## Orotidine 5'-phosphate

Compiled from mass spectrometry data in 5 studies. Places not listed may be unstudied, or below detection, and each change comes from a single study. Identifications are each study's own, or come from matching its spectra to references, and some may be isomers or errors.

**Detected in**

- blood plasma (Homo sapiens)  1 study
- MIA PaCa-2 cells (Homo sapiens)  1 study
- kidney (Mus musculus)  1 study
- infected red blood cells (Plasmodium falciparum with Homo sapiens)  1 study

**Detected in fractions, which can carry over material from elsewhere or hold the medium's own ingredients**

- cardiac fibroblasts, culture medium (Homo sapiens)  1 study